TYW3 tRNA wybutosine-synthesizing protein 3, Saccharomyces cerevisiae

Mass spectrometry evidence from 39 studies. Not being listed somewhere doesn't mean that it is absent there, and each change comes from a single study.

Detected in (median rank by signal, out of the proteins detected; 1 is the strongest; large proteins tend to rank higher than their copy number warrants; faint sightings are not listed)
- cultured cells — rank 1900 of 3700 (37 studies, middle half 1600 to 2100)

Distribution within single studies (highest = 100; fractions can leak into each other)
- fractions of cultured cells: cytosol 100, 1,000 g pellet 7, 3,000 g pellet 7, 24,000 g pellet 7, down to 6,000 g pellet 4

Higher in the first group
- 42 °C for 60 min vs 25 °C, Hsf1-depleted Msn2/4-deleted cells [Saccharomyces cerevisiae cells]: 3.3x (n=3)
- 37 °C for 60 min vs 25 °C, Hsf1-depleted Msn2/4-deleted cells [Saccharomyces cerevisiae cells]: 2.9x (n=3)
- Hsf1 depletion with Msn2/Msn4 deletion vs wild type, at 37 °C for 60 min [Saccharomyces cerevisiae cells]: 2.5x (n=3)
- 2 h recovery vs YPE growth, wild type [Saccharomyces cerevisiae cells]: 1.6x (n=3)
- desiccated and rehydrated soluble fraction vs total lysate [clarified lysate of Saccharomyces cerevisiae BY4742 cells from log-phase culture]: 1.6x (n=3)